XP_020924979.1 protein SEC13 homolog in Sus scrofa

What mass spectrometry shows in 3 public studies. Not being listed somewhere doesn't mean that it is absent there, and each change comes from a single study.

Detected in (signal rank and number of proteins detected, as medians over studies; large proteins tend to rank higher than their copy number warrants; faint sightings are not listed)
- muscle satellite cells — #1100 of 2700 (1 study)
- heart — #1100 of 1700 (1 study)
- skeletal muscle (thigh) — #1200 of 1700 (1 study)
- skeletal muscle — #1300 of 2100 (1 study)

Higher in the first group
- DMD exon 52 deletion vs wild type, younger than 1 week, in skeletal muscle of domestic pigs: 1.5x (n=4)